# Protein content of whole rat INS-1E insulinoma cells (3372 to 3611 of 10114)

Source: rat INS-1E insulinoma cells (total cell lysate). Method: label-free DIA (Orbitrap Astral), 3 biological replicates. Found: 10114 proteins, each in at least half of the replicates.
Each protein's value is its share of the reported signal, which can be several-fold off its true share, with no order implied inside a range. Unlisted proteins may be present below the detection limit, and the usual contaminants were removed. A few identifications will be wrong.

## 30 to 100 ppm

| gene name | accession | protein name |
| --- | --- | --- |
| Aamdc | A0A8I6GHU8 | Mth938 domain-containing protein |
| Acad8 | A0A8I5ZQL5 | Isobutyryl-CoA dehydrogenase, mitochondrial |
| Ahctf1 | A0A0G2K160 | AT hook containing transcription factor 1 |
| Anapc4 | A0ABK0LM14 | Anaphase-promoting complex subunit 4 |
| Ankrd28 | A0A8I5Y6T8 | Ankyrin repeat domain 28 |
| Arhgap17 | Q99N37 | Rho GTPase-activating protein 17 |
| Arid1b | A0A0G2JVD3 | AT-rich interaction domain 1B |
| Atp8a1 | A0A8I5ZKC1 | Phospholipid-transporting ATPase |
| Atrn | Q99J86 | Attractin |
| Baiap2l1 | Q3KR97 | BAR/IMD domain-containing adapter protein 2-like 1 |
| Bcas2 | B5DFM8 | Pre-mRNA-splicing factor SPF27 |
| Bnip1 | Q8VHI8 | Vesicle transport protein SEC20 |
| Cep170 | A0A0G2K315 | Centrosomal protein 170 |
| Cnp | P13233 | 2',3'-cyclic-nucleotide 3'-phosphodiesterase |
| Cobl | A0A0G2K2Q1 | Cordon-bleu WH2 repeat protein |
| Cog6 | Q68FP9 | Conserved oligomeric Golgi complex subunit 6 |
| Commd3 | Q6P9U3 | COMM domain-containing protein 3 |
| Cox7a2l | A0A8I6GHX2 | Cytochrome c oxidase subunit 7A2-like, mitochondrial |
| Csnk1g2 | Q62762 | Casein kinase I isoform gamma-2 |
| Dhrs1 | Q6AXY8 | Dehydrogenase/reductase SDR family member 1 |
| Dnajc2 | Q7TQ20 | DnaJ homolog subfamily C member 2 |
| Dus2 | A6IYV4 | tRNA-dihydrouridine(20) synthase |
| Eif2ak4 | D4A7V9 | eIF-2-alpha kinase GCN2 |
| Emg1 | D3ZDS4 | 18S rRNA (pseudouridine(1248)-N1)-methyltransferase |
| Eps8 | F1M3L7 | Epidermal growth factor receptor kinase substrate 8 |
| Fam118b | Q4QQT2 | Protein FAM118B |
| Fam120b | A0ABK0LAN6 | Family with sequence similarity 120 member B |
| Fam184a | F1LW90 | Family with sequence similarity 184, member A |
| Fam3a | A0A0G2JYZ3 | FAM3 metabolism regulating signaling molecule A |
| Fam98c | F1LQ27 | Family with sequence similarity 98, member C |
| Fdxr | P56522 | NADPH:adrenodoxin oxidoreductase, mitochondrial |
| Fibp | A0A8J8Y8E0 | FGF1 intracellular binding protein |
| Fstl4 | A0A8I5ZYD0 | Follistatin-like 4 |
| Gak | P97874 | Cyclin-G-associated kinase |
| Gbe1 | A0ABK0LHH2 | 1,4-alpha-glucan branching enzyme |
| Gcdh | A0A8I5ZN89 | Glutaryl-CoA dehydrogenase, mitochondrial |
| Ggcx | B5DEF3 | Vitamin K-dependent gamma-carboxylase |
| Gkap1 | Q5XIG5 | G kinase-anchoring protein 1 |
| Glrx5 | D4ADD7 | Glutaredoxin-related protein 5, mitochondrial |
| Glt8d1 | Q6AYF6 | Glycosyltransferase 8 domain-containing protein 1 |
| Grwd1 | Q5XI13 | Glutamate-rich WD repeat-containing protein 1 |
| Gtf3c3 | D4A7Q9 | General transcription factor IIIC subunit 3 |
| Hdhd5 | D3ZQB6 | Haloacid dehalogenase like hydrolase domain containing 5 |
| Igbp1 | O08836 | Immunoglobulin-binding protein 1 |
| Inpp1 | A6INV6 | Inositol polyphosphate 1-phosphatase |
| Ints13 | D4A6N9 | Integrator complex subunit 13 |
| Itsn1 | Q9WVE9 | Intersectin-1 |
| Kif20b | A0A8I6AFD4 | Kinesin family member 20B |
| Krit1 | G3V8Z6 | Krev interaction trapped protein 1 |
| Magt1 | A0A0G2K5G6 | Dolichyl-diphosphooligosaccharide--protein glycosyltransferase subunit MAGT1 |
| Mre11 | A0A8I6A2X5 | Double-strand break repair protein |
| Mrpl19 | D4A4A9 | Large ribosomal subunit protein bL19m |
| Mrpl49 | A0A8I6AG94 | Large ribosomal subunit protein mL49 |
| Mtor | P42346 | Serine/threonine-protein kinase mTOR |
| Mtx3 | A0ABK0LPS2 | Metaxin |
| Myo10 | D3ZJP6 | Unconventional myosin-X |
| Myo1d | Q63357 | Unconventional myosin-Id |
| Myo1e | Q63356 | Unconventional myosin-Ie |
| Ncaph | A0A8I5ZVL6 | Condensin complex subunit 2 |
| Ncoa7 | F1LWN1 | Nuclear receptor coactivator 7 |
| Ncstn | Q8CGU6 | Nicastrin |
| Ndufaf3 | O08776 | NADH dehydrogenase [ubiquinone] 1 alpha subcomplex assembly factor 3 |
| Nol6 | A0A0G2QC27 | Nucleolar protein 6 |
| Nol7 | D3ZAQ6 | Nucleolar protein 7 |
| Nop58 | Q9QZ86 | Nucleolar protein 58 |
| Pard6b | D4A2F2 | Par-6 family cell polarity regulator beta |
| Parn | A0A8J8Y7Y5 | Poly(A)-specific ribonuclease PARN |
| Pdcd2 | P47816 | Programmed cell death protein 2 |
| Phc1 | A0A8I6A4A7 | Polyhomeotic homolog 1 |
| Pip4k2a | Q9R0I8 | Phosphatidylinositol 5-phosphate 4-kinase type-2 alpha |
| Plcb3 | A0A8I5ZLC4 | 1-phosphatidylinositol 4,5-bisphosphate phosphodiesterase |
| Pole2 | D4ABZ5 | DNA polymerase epsilon subunit |
| Polr2c | Q5EB90 | DNA-directed RNA polymerase II subunit RPB3 |
| Ppp1r9a | A0ABK0LBG5 | Protein phosphatase 1, regulatory subunit 9A |
| Ppp4r2 | D4A8H5 | Protein phosphatase 4, regulatory subunit 2 |
| Prpf38a | D3ZGL5 | Pre-mRNA-splicing factor 38B |
| Prrc2c | A0ABK0LXS5 | Proline-rich coiled-coil 2C |
| Qsox1 | Q6IUU3 | Sulfhydryl oxidase 1 |
| Rab27a | P23640 | Ras-related protein Rab-27A |
| Rapgef2 | A0ABK0LJJ5 | Rap guanine nucleotide exchange factor 2 |
| Rbm27 | A0ABK0L4J7 | RNA binding motif protein 27 |
| Rbpj | A0ABK0M2A9 | Recombination signal binding protein for immunoglobulin kappa J region |
| Rhoc | A0ABZ3NNM4 | Ras homolog family member C |
| Rpp40 | Q5BK64 | Ribonuclease P protein subunit p40 |
| Rtl8a | A0ABK0LBU3 | Retrotransposon Gag like 8A |
| Sbds | Q5RK30 | Ribosome maturation protein SBDS |
| Selenoo | A0ACD6B5B5 | Selenoprotein O |
| Sepsecs | A6IJH3 | O-phosphoseryl-tRNA(Sec) selenium transferase |
| Sestd1 | B5DFL9 | SEC14 domain and spectrin repeat-containing protein 1 |
| Sf3b4 | Q6AYL5 | Splicing factor 3B subunit 4 |
| Spns1 | Q2YDU8 | Protein spinster homolog 1 |
| St18 | D3ZTP6 | ST18 C2H2C-type zinc finger transcription factor |
| Stk24 | B0LT89 | Serine/threonine-protein kinase 24 |
| Stmn1 | P13668 | Stathmin |
| Swi5 | A0A8L2QIG3 | DNA repair protein SWI5 homolog |
| Tapbpl | A0ABK0LHB8 | TAP binding protein-like |
| Tdg | A0A096MIY3 | G/T mismatch-specific thymine DNA glycosylase |
| Tenm3 | A0A8I6ABL2 | Teneurin-3 |
| Thoc6 | Q6AY87 | THO complex subunit 6 homolog |
| Thy1 | P01830 | Thy-1 membrane glycoprotein |
| Tmed3 | Q6AY25 | Transmembrane emp24 domain-containing protein 3 |
| Tmem263 | A0A8I6AQR3 | Transmembrane protein 263 |
| Tmod2 | P70566 | Tropomodulin-2 |
| Tspan3 | A0ABK0M680 | Tetraspanin-3 |
| Ttc7b | A0A0G2JXJ6 | Tetratricopeptide repeat domain 7B |
| Tuft1 | A0A8I5ZX33 | Tuftelin 1 |
| Ube4b | A0A8I6GAW9 | Ubiquitin conjugation factor E4 |
| Usp43 | D3ZED6 | ubiquitinyl hydrolase 1 |
| Wipi2 | Q6AY57 | WD repeat domain phosphoinositide-interacting protein 2 |
| Xrcc5 | A0ABK0LB79 | X-ray repair cross complementing 5 |
| Ythdf1 | A0A8I6AL56 | YTH domain-containing family protein |
| Znf8 | E9PT35 | Zinc finger protein 8 |

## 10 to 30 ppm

| gene name | accession | protein name |
| --- | --- | --- |
| Agl | D4AEH9 | Glycogen debranching enzyme |
| Agps | A0A8I5ZN98 | Alkylglycerone-phosphate synthase |
| Alkbh5 | D3ZKD3 | RNA demethylase ALKBH5 |
| Anapc7 | D3ZIT4 | Anaphase promoting complex subunit 7 |
| Arid1a | D4A3E3 | AT-rich interaction domain 1A |
| Armc8 | F1M943 | Armadillo repeat-containing protein 8 |
| Armt1 | Q6AYT5 | Damage-control phosphatase ARMT1 |
| Ascc1 | G3V619 | Activating signal cointegrator 1 complex subunit 1 |
| Atxn2 | A0A8I6GHJ9 | Ataxin 2 |
| B3gnt3 | A0ABK0LB36 | Hexosyltransferase |
| Babam1 | Q5XIJ6 | BRISC and BRCA1-A complex member 1 |
| Bex1 | A0A096MIT8 | Protein BEX1-like |
| C2cd4c | A0ABK0LDH7 | C2 calcium-dependent domain containing 4C |
| Ccdc22 | P86182 | Coiled-coil domain-containing protein 22 |
| Ccndbp1 | Q5BK06 | Cyclin-D1-binding protein 1 |
| Ccnt1 | A0ABK0LWR1 | Cyclin-T1 |
| Ccz1 | A0A140UHX9 | CCZ1 homolog, vacuolar protein trafficking and biogenesis associated |
| Cdk13 | A0A8I6AEX0 | Cyclin-dependent kinase 13 |
| Cdk9 | Q641Z4 | Cyclin-dependent kinase 9 |
| Celf3 | A0A8I6AGJ7 | CUGBP Elav-like family member 3 |
| Champ1 | A6IWF8 | Chromosome alignment-maintaining phosphoprotein 1 |
| Cnot6l | A0A8I6A149 | poly(A)-specific ribonuclease |
| Cog2 | D3ZT01 | Conserved oligomeric Golgi complex subunit 2 |
| Cops7b | D3ZU52 | COP9 signalosome subunit 7B |
| Crbn | Q56AP7 | Protein cereblon |
| Ctc1 | A0A8I6AE77 | CST complex subunit CTC1 |
| Dcaf1 | A0ABK0LL35 | DDB1 and CUL4 associated factor 1 |
| Ddah2 | Q6MG60 | Putative hydrolase DDAH2 |
| Dennd11 | Q0PGW2 | DENN domain-containing protein 11 |
| Dnajc13 | A0A8I6AX46 | DnaJ heat shock protein family (Hsp40) member C13 |
| Eefsec | A0A8I6AN39 | Selenocysteine-specific elongation factor |
| Eif2ak3 | Q9Z1Z1 | Eukaryotic translation initiation factor 2-alpha kinase 3 |
| Eml4 | A0A0G2K2Z0 | Echinoderm microtubule-associated protein-like 4 |
| ENSRNOG00000067512 | A0A8I6A644 | Nondiscriminating glutamyl-tRNA synthetase EARS2, mitochondrial |
| Eogt | Q5NDL0 | EGF domain-specific O-linked N-acetylglucosamine transferase |
| Exoc1 | A0A8I5ZLJ5 | Exocyst complex component 1 |
| Fah | P25093 | Fumarylacetoacetase |
| Fmnl3 | A0A8I6ART4 | Formin-like 3 |
| Gas6 | Q63772 | Growth arrest-specific protein 6 |
| Gatad2a | A0ABK0LDI1 | GATA zinc finger domain containing 2A |
| Gcat | A0ABK0M2J0 | Glycine C-acetyltransferase |
| Glb1l2 | A0A8I6AJ82 | Beta-galactosidase |
| Hectd3 | F1LVZ9 | E3 ubiquitin-protein ligase HECTD3 |
| Hspa1a/Hspa1b | P0DMW0 | Heat shock 70 kDa protein 1A |
| Igsf8 | A0A8I6ANQ3 | Immunoglobulin superfamily member 8 |
| Ikbkb | G3V8H5 | Inhibitor of nuclear factor kappa-B kinase subunit beta |
| Irgq | A0A8I5ZUT2 | Immunity-related GTPase Q |
| Klc4 | Q5PQM2 | Kinesin light chain 4 |
| Lamtor1 | Q6P791 | Ragulator complex protein LAMTOR1 |
| Lclat1 | A0ABK0M8Z0 | Lysocardiolipin acyltransferase 1 |
| Lemd3 | A0A8I6GK62 | Inner nuclear membrane protein Man1 |
| Lrig2 | D3ZQV2 | Leucine-rich repeats and immunoglobulin-like domains protein 2 |
| Lsr | Q9WU74 | Lipolysis-stimulated lipoprotein receptor |
| Mettl16 | D3Z9M1 | U6 small nuclear RNA (adenine-(43)-N(6))-methyltransferase |
| Mocs3 | A0ABK0L1R3 | Adenylyltransferase and sulfurtransferase MOCS3 |
| Morc2 | A0A0G2JWF7 | MORC family CW-type zinc finger 2 |
| Morf4l2 | Q6QI89 | Mortality factor 4-like protein 2 |
| Mrpl10 | P0C2C4 | Large ribosomal subunit protein uL10m |
| Mrpl22 | P0C2C0 | Large ribosomal subunit protein uL22m |
| Mrpl37 | Q6AXT0 | Large ribosomal subunit protein mL37 |
| Mrpl58 | A0A8I6GEF9 | Large ribosomal subunit protein mL62 |
| Mrps18c | D4A4V1 | Glycerol-3-phosphate acyltransferase 3 |
| Mrps33 | Q0ZFS4 | Small ribosomal subunit protein mS33 |
| Mt-cyb | P00159 | Cytochrome b |
| Mtmr2 | D3ZA31 | Phosphatidylinositol-3,5-bisphosphate 3-phosphatase MTMR2 |
| Mvk | P17256 | Mevalonate kinase |
| Ndufab1 | D3ZF13 | Acyl carrier protein |
| Nefh | A0A8I6APA7 | Neurofilament heavy chain |
| Nfxl1 | A0ABK0M432 | Nuclear transcription factor, X-box binding-like 1 |
| Nnat | A0A8L2QVS0 | Neuronatin |
| Ociad1 | Q5XIG4 | OCIA domain-containing protein 1 |
| Osgep | Q9WVS2 | tRNA N6-adenosine threonylcarbamoyltransferase |
| Pacsin1 | Q9Z0W5 | Protein kinase C and casein kinase substrate in neurons protein 1 |
| Parva | Q9HB97 | Alpha-parvin |
| Pcm1 | A0A8I5ZUW5 | Pericentriolar material 1 |
| Pde10a | Q9QYJ6 | cAMP and cAMP-inhibited cGMP 3',5'-cyclic phosphodiesterase 10A |
| Pde4dip | A0A8I6APT7 | Phosphodiesterase 4D interacting protein |
| Pes1 | Q3B8N8 | Pescadillo homolog |
| Pithd1 | A0A8I6AJ04 | PITH domain-containing protein 1 |
| Plpp1 | O08564 | Phospholipid phosphatase 1 |
| Pola2 | O89043 | DNA polymerase alpha subunit B |
| Poldip2 | A0A8I6A984 | DNA polymerase delta interacting protein 2 |
| Pot1 | A0A0G2JX31 | Protection of telomeres protein 1 |
| Ppip5k2 | A0A096MKF1 | Inositol hexakisphosphate and diphosphoinositol-pentakisphosphate kinase |
| Prkca | P05696 | Protein kinase C alpha type |
| Ptpmt1 | G3V7B6 | Phosphatidylglycerophosphatase and protein-tyrosine phosphatase 1 |
| Rab22a | A0ABK0LP99 | RAB22A, member RAS oncogene family |
| Rcor2 | A0A8L2UQT1 | REST corepressor 2 |
| Rfx3 | A0A8I5Y6Y1 | Transcription factor RFX3 |
| Rnf112 | O70418 | RING finger protein 112 |
| Rph3al | A0ABK0KZX0 | Rabphilin 3A-like (without C2 domains) |
| RragB | Q63487 | Ras-related GTP-binding protein B |
| Rrp1 | Q5M9F3 | Ribosomal RNA processing 1 |
| Rusf1 | G3V8P5 | RUS family member 1 |
| Scaf1 | Q63624 | Splicing factor, arginine/serine-rich 19 |
| Scamp2 | A0A8I6GL39 | Secretory carrier-associated membrane protein |
| Septin6 | A0A0U1RRT8 | Septin |
| Slc25a15 | A0A0G2K309 | Mitochondrial ornithine transporter 1 |
| Slc36a1 | Q924A5 | Proton-coupled amino acid transporter 1 |
| Slc38a10 | E9PT23 | Solute carrier family 38 member 10 |
| Slc44a1 | A0A0G2K0P8 | Choline transporter-like protein |
| Slc4a2 | A0A8I5Y5U0 | Anion exchange protein |
| Slx9 | Q5XII4 | SLX9 ribosome biogenesis factor |
| Sms | Q3MIE9 | Spermine synthase |
| Snx1 | Q99N27 | Sorting nexin-1 |
| Snx30 | A0ABK0LGZ3 | Sorting nexin-30 |
| St8sia3 | G3V8D0 | ST8 alpha-N-acetyl-neuraminide alpha-2,8-sialyltransferase 3 |
| Stard4 | D3Z9I9 | StAR-related lipid transfer protein 4 |
| Sun1 | A0A8I6A5F2 | Sad1 and UNC84 domain containing 1 |
| Tcof1 | D4A206 | Treacle ribosome biogenesis factor 1 |
| Tmem126a | Q5HZA9 | Transmembrane protein 126A |
| Tmem214 | A1L1L2 | Transmembrane protein 214 |
| Trappc2l | B2RYU6 | Trafficking protein particle complex subunit 2-like protein |
| Trappc9 | E9PU02 | Trafficking protein particle complex subunit 9 |
| Trmt10c | Q5U2R4 | tRNA methyltransferase 10 homolog C |
| Trmt61a | Q6AY46 | tRNA (adenine(58)-N(1))-methyltransferase catalytic subunit TRMT61A |
| Tsc2 | A0A0G2JSL4 | TSC complex subunit 2 |
| Tssc4 | Q5XIB1 | U5 small nuclear ribonucleoprotein TSSC4 |
| Tut4 | A0A8I6GFX3 | RNA uridylyltransferase |
| Uck2 | Q9QYG8 | Uridine-cytidine kinase 2 |
| Unc119 | Q62885 | Protein unc-119 homolog A |
| Vps16 | A6HQ90 | Vacuolar protein sorting-associated protein 16 homolog |
| Wdfy3 | A0A0G2K9M4 | WD repeat and FYVE domain-containing protein 3 |
| Wdr44 | A0A0G2K7S6 | WD repeat-containing protein 44 |
| Wfikkn1 | A0A8L2UMW2 | WAP, follistatin/kazal, immunoglobulin, kunitz and netrin domain containing 1 |
| Xpo4 | A0ABK0LER7 | Exportin-4 |
| Yars2 | Q5I0L3 | Tyrosine--tRNA ligase, mitochondrial |
| Zc3h4 | A0A8I6G746 | Zinc finger CCCH-type containing 4 |